Tauro-muricholic acid

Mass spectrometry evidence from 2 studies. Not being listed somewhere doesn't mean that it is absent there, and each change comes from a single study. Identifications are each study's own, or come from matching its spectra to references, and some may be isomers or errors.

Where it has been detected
• blood serum (Homo sapiens); 1 study
• feces (Mus musculus); 1 study
• feces (Mus musculus with Limosilactobacillus reuteri); 1 study